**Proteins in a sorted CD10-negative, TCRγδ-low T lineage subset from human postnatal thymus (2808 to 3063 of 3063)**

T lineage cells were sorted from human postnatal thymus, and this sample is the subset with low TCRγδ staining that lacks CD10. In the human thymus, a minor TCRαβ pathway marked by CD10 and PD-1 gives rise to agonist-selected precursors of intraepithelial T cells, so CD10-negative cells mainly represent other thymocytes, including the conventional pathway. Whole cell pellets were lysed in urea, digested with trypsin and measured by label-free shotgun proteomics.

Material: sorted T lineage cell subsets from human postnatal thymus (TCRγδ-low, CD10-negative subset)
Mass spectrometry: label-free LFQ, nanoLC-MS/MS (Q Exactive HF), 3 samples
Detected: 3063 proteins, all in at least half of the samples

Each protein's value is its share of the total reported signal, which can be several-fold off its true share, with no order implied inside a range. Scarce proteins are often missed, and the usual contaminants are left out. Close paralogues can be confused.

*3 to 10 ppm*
AAR2
ABAT
ABTB3
ACAD8
AFTPH
AGPAT5
ALG5
AMPD3
ANKRD17
AP1G2
AP3M1
AP3S1
APOBEC3G
ARB2A
ARIH2
ARMC8
ASCC2
ASCC3
ATRX
BAZ1A
BCL7C
BCL9L
BICD2
BPNT2
BRPF1
BST2
C8orf33
CARS2
CCDC43
CCM2
CCZ1/CCZ1B
CDC27
CDK12
CEP43
CERS2
CHMP1A
CHURC1
CNK3/IPCEF1/IPCEF1
CNOT11
COX17
CRIPT
CRTC2
CTAGE1/MIA2
CTSA
CTSG
CXorf38
DCAF1
DCAF13
DCP1A
DDX20
DDX54
DDX56
DHTKD1
DNAJC2
EBP
EFL1
ELP1
EP400
EPN1
FAHD1
FGFR1OP2
FHIP2A
FNBP4
FOXK1
FTH1
GALNT7
GCFC2
GCLM
GCSH
GEMIN2
GGA3
GLIPR2
GOSR1
GPATCH8
GSTZ1
GTF2E1
GTF3C2
HDAC6
HECA
HMGCS1
HSDL1
INF2
INIP
INPP4A
INTS4
INTS9
IRF2BPL
ITCH
KANSL2
KDM2A
KPNA6/KPNA5
LACTB2
LMO7
LRWD1
LUM
LYPLAL1
LYSMD2
MALT1
MAP1A
MED24
MED29
MGST3
MPV17
MRPL13
MRPL16
MRPL38
MRPS18B
MRPS30
MRPS35
MT-ND4
MTA3
MTM1
MTX1
NADSYN1
NBN
NCLN
NCOR2
NELFE
NEMF
NFATC2IP
NGDN
NHEJ1
NHLRC2
NKRF
NMNAT1
NQO2
ORMDL3
PAAF1
PAG1
PARP10
PARP14
PGP
PGPEP1
PHF10
PHF8
PHIP
PIGU
PIK3CG
PIK3R4
PM20D2
PNISR
POGLUT1
POLD2
POLR1A
POLR1D
POLR1F
POLR3A
PPCS
PPP1R10
PRKAR2B
PRPF18
PRPF38B
PTRH2
RABGGTB
RABL3
RASA1
RBCK1
RBM45
RHOC
RHOF
RIF1
RMDN3
RNF114
RNF31
RPS6KB1
RUFY3
SCFD2
SCRN2
SEC61G
SETD1A
SH3GL1
SLC25A24
SMARCAL1
SNAPIN
SNX27
SPAG9
SPPL2A
SRBD1
SSNA1
STAU1
STOM
STT3A
STXBP3
SUGP1
SYF2
TAF5
TASOR
TATDN1
TBC1D5
TCF20
TFIP11
THEM6
TIMMDC1
TLK2
TRAF5
TRAM1
TRAPPC9
TRIM24
TRIM26
TRIM56
TRIM65
TRMT1
TRMT1L
TRMT61A
TSPO
TSR1
TSR2
TTC33
TUBGCP2
TXN2
UBE2F
UBFD1
UPF2
UTP11
UTP20
VMP1
VPS11
VPS26A
VPS39
VWA8
WDFY1
WDR33
WIZ
YARS2
YBX3
ZNF131
ZNF24

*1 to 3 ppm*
ANAPC1
ATAD2B
ATXN2
CCDC82
CD1C
DHX40
DNAJC5
DTNBP1
FAH
FHIT
LAGE3
MLH1
MSL3
ORC3
PRKCA
PUDP
PYHIN1
RAI1
RALGAPB
RNF169
SOAT1
STX18
TSG101
TTI2
UBE4B
VAV3
ZFX/ZFY
ZMYM4
ZNF280C/ZNF280B